SNX2, Sorting nexin-2, Felis catus

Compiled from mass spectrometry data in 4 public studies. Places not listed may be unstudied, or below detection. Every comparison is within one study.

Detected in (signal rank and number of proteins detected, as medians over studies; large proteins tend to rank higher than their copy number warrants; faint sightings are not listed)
* renal cortex | no. 420 of 2600 (1 study)
* renal medulla | no. 560 of 2400 (1 study)
* oocytes | no. 1200 of 3200 (1 study)
* connective tissue | no. 1000 of 1800 (1 study)
* blood serum | no. 1100 of 1600 (1 study)